DG 18:1_20:4

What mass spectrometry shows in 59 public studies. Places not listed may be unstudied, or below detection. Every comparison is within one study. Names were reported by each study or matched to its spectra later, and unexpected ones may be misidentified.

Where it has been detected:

- blood plasma (Homo sapiens) [7 studies]
- liver (Mus musculus) [7 studies]
- blood plasma (Mus musculus) [6 studies]
- brain (Mus musculus) [3 studies]
- left ventricle (Homo sapiens) [2 studies]
- iPSC-derived microglia (Homo sapiens) [2 studies]
- heart (Mus musculus) [2 studies]
- basal ganglia (Mus musculus) [2 studies]
- cerebellum (Mus musculus) [2 studies]
- cerebral cortex (Mus musculus) [2 studies]
- hippocampus (Mus musculus) [2 studies]
- hypothalamus (Mus musculus) [2 studies]
- medulla (Mus musculus) [2 studies]
- midbrain (Mus musculus) [2 studies]
- olfactory bulb (Mus musculus) [2 studies]
- pons (Mus musculus) [2 studies]
- thalamus (Mus musculus) [2 studies]
- liver tumor (Mus musculus) [2 studies]
- blood plasma (Canis lupus familiaris) [1 study]
- 17CM98 cells (Canis lupus familiaris) [1 study]
- Abram cells (Canis lupus familiaris) [1 study]
- Angus cells (Canis lupus familiaris) [1 study]
- Bliley cells (Canis lupus familiaris) [1 study]
- CML10C2 cells (Canis lupus familiaris) [1 study]
- CML6M cells (Canis lupus familiaris) [1 study]
- CMT12 cells (Canis lupus familiaris) [1 study]
- CMT27 cells (Canis lupus familiaris) [1 study]
- CTAC cells (Canis lupus familiaris) [1 study]
- Cindy-HSA cells (Canis lupus familiaris) [1 study]
- D17 cells (Canis lupus familiaris) [1 study]
- DH82 cells (Canis lupus familiaris) [1 study]
- Den-HSA cells (Canis lupus familiaris) [1 study]
- Gracie cells (Canis lupus familiaris) [1 study]
- HMPOS cells (Canis lupus familiaris) [1 study]
- Jones cells (Canis lupus familiaris) [1 study]
- Kinsey cells (Canis lupus familiaris) [1 study]
- McKinley cells (Canis lupus familiaris) [1 study]
- Moresco cells (Canis lupus familiaris) [1 study]
- Nike cells (Canis lupus familiaris) [1 study]
- OS24 cells (Canis lupus familiaris) [1 study]
- OSA8 cells (Canis lupus familiaris) [1 study]
- PARKS cells (Canis lupus familiaris) [1 study]
- SB cells (Canis lupus familiaris) [1 study]
- STSA-1 cells (Canis lupus familiaris) [1 study]
- Tyler1 cells (Canis lupus familiaris) [1 study]
- Tyler2 cells (Canis lupus familiaris) [1 study]
- Yamane cells (Canis lupus familiaris) [1 study]
- skeletal muscle (Danio rerio) [1 study]
- whole body (Haemonchus contortus) [1 study]
- dried blood spots (Homo sapiens) [1 study]
- blood serum (Homo sapiens) [1 study]
- tongue (Homo sapiens) [1 study]
- bone (Homo sapiens) [1 study]
- adipose stem cells (Homo sapiens) [1 study]
- superior frontal grey matter (Homo sapiens) [1 study]
- superior frontal white matter (Homo sapiens) [1 study]
- superior parietal grey matter (Homo sapiens) [1 study]
- superior parietal white matter (Homo sapiens) [1 study]
- hippocampus (Homo sapiens) [1 study]
- umbilical cord blood plasma (Homo sapiens) [1 study]
- HCT116 spheroids (Homo sapiens) [1 study]
- HT-29 spheroids (Homo sapiens) [1 study]
- U2OS cells (Homo sapiens) [1 study]
- MCF-7 cells (Homo sapiens) [1 study]
- T-47D cells (Homo sapiens) [1 study]
- feces (Homo sapiens) [1 study]
- A549 cells (Homo sapiens) [1 study]
- MIA PaCa-2 cells (Homo sapiens) [1 study]
- Hep3B cells (Homo sapiens) [1 study]
- HEK293 cells (Homo sapiens) [1 study]
- HT-1080 cells (Homo sapiens) [1 study]
- white adipose tissue (Homo sapiens) [1 study]
- small intestine (Mus musculus) [1 study]
- feces (Mus musculus) [1 study]
- bone marrow-derived macrophages (Mus musculus) [1 study]
- lung (Mus musculus) [1 study]
- lung (Mus musculus with Mycobacterium tuberculosis) [1 study]
- inguinal adipose tissue (Mus musculus) [1 study]
- perigonadal adipose tissue (Mus musculus) [1 study]
- heart ventricle (Mus musculus) [1 study]
- microglia (Mus musculus) [1 study]
- cortex (Mus musculus) [1 study]
- white adipose tissue (Myotis lucifugus) [1 study]
- blood serum (Rattus norvegicus) [1 study]
- blood plasma (Rattus norvegicus) [1 study]
- hippocampus (Rattus norvegicus) [1 study]
- gastrocnemius muscle (Rattus norvegicus) [1 study]
- heart (Rattus norvegicus) [1 study]
- kidney (Rattus norvegicus) [1 study]
- lung (Rattus norvegicus) [1 study]
- liver (Rattus norvegicus) [1 study]

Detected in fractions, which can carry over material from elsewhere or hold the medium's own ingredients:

- skeletal muscle, mitochondria (Homo sapiens) [1 study]
- skeletal muscle, mitochondria (Mus musculus) [1 study]
- kidney cortex, mitochondria (Rattus norvegicus) [1 study]

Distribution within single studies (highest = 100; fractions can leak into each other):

- Mus musculus: medulla 100, pons 63, cerebellum 62, thalamus 39, down to olfactory bulb 22

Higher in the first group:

- doxycycline vs no doxycycline, luciferase construct [human A549 lung cancer cells with doxycycline-inducible NRF2 shRNA and rescue construct]: 1.8× (n=4)
- db/db diabetic vs db/m control, both at daytime (ZT5) [EDTA blood plasma of 10-month-old male db/db mice vs EDTA blood plasma of 10-month-old male db/m mice]: 1.9× (n=4)
- streptozotocin-induced diabetes (16 weeks) vs non-diabetic vehicle [blood plasma of adult male FVB/NJ mice]: 1.9× (n=6)
- diabetic kidney disease vs healthy control [blood plasma of adult human donors]: 1.6× (n=15)
- diabetes vs non-diabetic controls [serum from older men]: 2.4× (n=5)
- repeated closed-head impacts vs sham, 4 h after [serum of adult male and female Sprague-Dawley rats]: 2× (n=11)
- TLR3 ligand (48 h) vs untreated [bone marrow-derived macrophages from male C57BL/6J mice]: 1.5× (n=4)
- TLR4 ligand (48 h) vs untreated [bone marrow-derived macrophages from male C57BL/6J mice]: 2× (n=4)
- TLR7 ligand (48 h) vs untreated [bone marrow-derived macrophages from male C57BL/6J mice]: 1.9× (n=4)
- TLR9 ligand (48 h) vs untreated [bone marrow-derived macrophages from male C57BL/6J mice]: 2.2× (n=4)
- TLR9 ligand (48 h) vs untreated [bone marrow-derived macrophages differentiated in culture from C57BL/6J mice]: 1.5× (n=4)
- trans-fat diet vs control diet, 8 weeks [liver of male C57BL/6 mice at 8 weeks of diet]: 3.1× (n=6)
- trans-fat diet vs control diet, 24 weeks [liver of male C57BL/6 mice at 24 weeks of diet]: 7.9× (n=6)

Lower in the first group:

- NRF2 Neh4,5 mutant vs luciferase construct, both with doxycycline [human A549 lung cancer cells with doxycycline-inducible NRF2 shRNA and rescue construct]: 1.9× (n=4)
- swim training (4 weeks) vs non-swimming [blood plasma of adult male FVB/N mice]: 2.1× (n=6)
- alkylglycerol diet vs standard chow, in dilated cardiomyopathy [blood plasma of 26-week-old male mice]: 1.6× (n=8)
- TLR4 ligand plus interferon-gamma vs untreated, in IFNAR knockout cells [bone marrow-derived macrophages from C57BL/6J mice, IFNAR knockout]: 1.5× (n=4)
- 4 weeks after Mycobacterium tuberculosis infection vs uninfected [lung of adult female BALB/c mice]: 1.7× (n=6)
- APP knock-in vs no APP knock-in, wild-type Gpr34, 16 months old [FACS-sorted microglia from brains of mice]: 1.6× (n=6)
- dimerizer (24 h) vs untreated [human U2OS osteosarcoma cells expressing Dmr-PERK]: 1.7× (n=3)

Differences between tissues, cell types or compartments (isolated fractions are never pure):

- cerebellum vs cerebral cortex [brain regions of 92-week-old wild-type C57BL/6N mice]: 1.9× higher (n=16)